Title: dhx9 (RNA helicase) in Danio rerio

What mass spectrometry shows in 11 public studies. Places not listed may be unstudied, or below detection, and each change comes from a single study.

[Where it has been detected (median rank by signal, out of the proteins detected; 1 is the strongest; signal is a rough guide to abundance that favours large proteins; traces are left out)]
• larval trunk: rank 760 of 5700 (1 study)
• embryo: rank 1000 of 7700 (1 study)
• larva: rank 740 of 3700 (2 studies, 660 to 820)
• gastrointestinal tract: rank 550 of 1700 (1 study)
• PAC2 cells: rank 1100 of 6400 (1 study)
• liver: rank 1000 of 5200 (1 study)
• sperm: rank 1700 of 4700 (1 study)
• atrium: rank 1900 of 5300 (1 study)
• endothelial cells: rank 1200 of 2000 (1 study)
• ventricle: rank 2100 of 5000 (1 study)
• eye: rank 1800 of 2700 (1 study)